# Plasmodium falciparum PF3D7_0812600 – Ubiquitin-conjugating enzyme E2, putative

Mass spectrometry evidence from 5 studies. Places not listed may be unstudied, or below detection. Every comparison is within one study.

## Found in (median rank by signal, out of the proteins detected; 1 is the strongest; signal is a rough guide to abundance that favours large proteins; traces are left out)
stage V gametocytes — #580 of 2300 (1 study)
asexual blood stage (Plasmodium falciparum with Homo sapiens) — #2200 of 5900 (1 study)
cultured cells — #1800 of 3900 (2 studies, 1500 to 2100)
gametocytes — #2100 of 4300 (1 study)
cultured cells (Plasmodium falciparum with Homo sapiens) — #1600 of 2600 (1 study)

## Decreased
Plasmodium falciparum gametocytes in cultured human red blood cells; GD1 knockout vs wild type, day 3: 1.6× (n=5)